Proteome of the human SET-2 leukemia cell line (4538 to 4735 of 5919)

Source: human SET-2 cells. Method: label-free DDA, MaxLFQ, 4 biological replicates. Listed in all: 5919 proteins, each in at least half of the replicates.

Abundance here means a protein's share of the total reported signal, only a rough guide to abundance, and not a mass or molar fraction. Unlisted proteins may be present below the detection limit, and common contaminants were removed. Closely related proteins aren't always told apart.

- TRAM1 | 10 ppm
- TAOK1 | 10 ppm
- ORC1 | 10 ppm
- UNG | 10 ppm
- MED24 | 10 ppm
- VPS37A | 10 ppm
- NF1 | 10 ppm
- DIAPH3 | 10 ppm
- CST3 | 10 ppm
- ALG8 | 10 ppm
- MEAF6 | 10 ppm
- SH3BGRL2 | 9.9 ppm
- SLC35F2 | 9.9 ppm
- SLC1A4 | 9.9 ppm
- TWF1 | 9.9 ppm
- MTIF3 | 9.9 ppm
- BLOC1S1 | 9.9 ppm
- UBP1 | 9.9 ppm
- ATP2C1 | 9.9 ppm
- CIZ1 | 9.9 ppm
- TRIM27 | 9.9 ppm
- N4BP1 | 9.8 ppm
- TSC2 | 9.8 ppm
- PIK3CB | 9.8 ppm
- FYB1 | 9.8 ppm
- RANBP6 | 9.8 ppm
- METTL26 | 9.8 ppm
- PAXIP1 | 9.8 ppm
- TAF5 | 9.8 ppm
- CHCHD2/CHCHD2P9 | 9.8 ppm
- TMEM70 | 9.8 ppm
- PDCD2 | 9.8 ppm
- CABIN1 | 9.8 ppm
- TMEM63A | 9.8 ppm
- METTL2B/METTL2A | 9.8 ppm
- DAG1 | 9.7 ppm
- CD99L2 | 9.7 ppm
- SOAT1 | 9.7 ppm
- PHC2 | 9.7 ppm
- GNB1L | 9.7 ppm
- KDELR2 | 9.7 ppm
- SPECC1L | 9.7 ppm
- PALM | 9.7 ppm
- CIB1 | 9.7 ppm
- ERCC1 | 9.7 ppm
- GRAMD1A | 9.7 ppm
- RUFY3 | 9.7 ppm
- PLEKHF2 | 9.7 ppm
- TAF9 | 9.6 ppm
- NEMP1 | 9.6 ppm
- FBRS | 9.6 ppm
- MMTAG2 | 9.6 ppm
- ZNHIT2 | 9.6 ppm
- SERPINE2 | 9.6 ppm
- FOXK2 | 9.6 ppm
- SMIM11 | 9.5 ppm
- NAA35 | 9.5 ppm
- UXT | 9.5 ppm
- NDUFC1 | 9.5 ppm
- VSTM1 | 9.5 ppm
- VRK2 | 9.5 ppm
- MCAT | 9.5 ppm
- REPIN1 | 9.5 ppm
- RRM2B | 9.5 ppm
- NHEJ1 | 9.5 ppm
- MTAP | 9.5 ppm
- PARG | 9.5 ppm
- RETREG3 | 9.5 ppm
- NUDT15 | 9.5 ppm
- ITPRIP | 9.5 ppm
- RALGAPB | 9.4 ppm
- LIN7A | 9.4 ppm
- MPP7 | 9.4 ppm
- DAB2 | 9.4 ppm
- SLC39A3 | 9.4 ppm
- BLOC1S3 | 9.4 ppm
- HLA-F | 9.4 ppm
- MRTFA | 9.4 ppm
- DNAJC12 | 9.4 ppm
- MTRR | 9.4 ppm
- MEAK7 | 9.4 ppm
- TRUB2 | 9.4 ppm
- DUSP23 | 9.4 ppm
- FTSJ1 | 9.4 ppm
- CCDC117 | 9.3 ppm
- MICAL3 | 9.3 ppm
- CLN6 | 9.3 ppm
- RRP36 | 9.3 ppm
- CDC34 | 9.3 ppm
- HMBOX1 | 9.3 ppm
- ZHX1 | 9.3 ppm
- NRAS | 9.3 ppm
- BDH1 | 9.3 ppm
- QNG1 | 9.3 ppm
- NFATC3 | 9.3 ppm
- SRA1 | 9.3 ppm
- PROS1 | 9.3 ppm
- CNOT6L | 9.3 ppm
- CUTC | 9.3 ppm
- MSH3 | 9.3 ppm
- DHX33 | 9.3 ppm
- CRABP1 | 9.2 ppm
- RHOF | 9.2 ppm
- IRF2 | 9.2 ppm
- PLVAP | 9.2 ppm
- OVCA2 | 9.2 ppm
- SEMA7A | 9.2 ppm
- ANKRD44 | 9.2 ppm
- E2F4 | 9.2 ppm
- POLR2L | 9.2 ppm
- HACD2 | 9.2 ppm
- FLT3 | 9.2 ppm
- CLGN | 9.2 ppm
- ACAD10 | 9.2 ppm
- SHCBP1 | 9.2 ppm
- STK38L | 9.1 ppm
- UBE2C | 9.1 ppm
- WDFY1 | 9.1 ppm
- VSIR | 9.1 ppm
- SKA1 | 9.1 ppm
- BAIAP2 | 9.1 ppm
- PEX5 | 9.1 ppm
- DHX35 | 9.1 ppm
- OSBPL3 | 9.1 ppm
- RANBP10 | 9.1 ppm
- ABHD11 | 9.1 ppm
- CCNY | 9.1 ppm
- ANKS1A | 9.1 ppm
- MITD1 | 9.1 ppm
- BCL10 | 9 ppm
- DHFR | 9 ppm
- RAB4B | 9 ppm
- TAF8 | 9 ppm
- GXYLT1 | 9 ppm
- SRXN1 | 9 ppm
- HDAC3 | 9 ppm
- TP53BP2 | 9 ppm
- Kunitz-type protease inhibitor 2 (K7EQZ3) | 9 ppm
- F8A1 | 9 ppm
- TLR9 | 9 ppm
- RAD51AP1 | 9 ppm
- TUT4 | 9 ppm
- TLK1 | 9 ppm
- PRR12 | 9 ppm
- CCDC59 | 9 ppm
- CTU2 | 9 ppm
- LLPH | 8.9 ppm
- MED25 | 8.9 ppm
- SNX8 | 8.9 ppm
- STK3 | 8.9 ppm
- PMS1 | 8.9 ppm
- TGOLN2 | 8.9 ppm
- CHUK | 8.9 ppm
- NFATC2IP | 8.9 ppm
- PRPF18 | 8.9 ppm
- PINX1 | 8.9 ppm
- NFIX | 8.9 ppm
- FARS2 | 8.9 ppm
- COMMD6 | 8.9 ppm
- BAP1 | 8.9 ppm
- ARMC10 | 8.9 ppm
- MEN1 | 8.9 ppm
- GIMAP1 | 8.9 ppm
- ANAPC2 | 8.9 ppm
- HDHD5 | 8.8 ppm
- SLC5A6 | 8.8 ppm
- TMEM87A | 8.8 ppm
- MRGBP | 8.8 ppm
- C5orf22 | 8.8 ppm
- DVL2 | 8.8 ppm
- LRSAM1 | 8.8 ppm
- CTU1 | 8.8 ppm
- ZNF22 | 8.8 ppm
- TAX1BP1 | 8.8 ppm
- COMMD5 | 8.8 ppm
- MLLT1 | 8.8 ppm
- HAUS4 | 8.8 ppm
- BORCS5 | 8.7 ppm
- CD7 | 8.7 ppm
- CASC3 | 8.7 ppm
- HAUS6 | 8.7 ppm
- SYVN1 | 8.7 ppm
- RNF5 | 8.7 ppm
- MAP4K1 | 8.7 ppm
- TMEM41B | 8.7 ppm
- DACH1 | 8.7 ppm
- TARBP1 | 8.7 ppm
- CKS2 | 8.7 ppm
- GRAMD4 | 8.7 ppm
- ACOX3 | 8.7 ppm
- CCNB2 | 8.7 ppm
- MFF | 8.6 ppm
- MLF2 | 8.6 ppm
- PGGT1B | 8.6 ppm
- GAB2 | 8.6 ppm
- LRCH1 | 8.6 ppm
- TMF1 | 8.6 ppm
- ERI3 | 8.6 ppm